# Chlorocebus sabaeus FOXK2, Forkhead box K2

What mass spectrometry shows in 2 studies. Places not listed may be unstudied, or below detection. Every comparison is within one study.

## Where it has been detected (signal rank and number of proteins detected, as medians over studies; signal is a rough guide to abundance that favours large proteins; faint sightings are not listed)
Vero E6 cells; no. 3800 of 6100 (1 study)
COS-7 cells; no. 4400 of 7900 (1 study)
Vero E6 cells (Chlorocebus sabaeus with Severe acute respiratory syndrome coronavirus 2); no. 4100 of 6100 (1 study)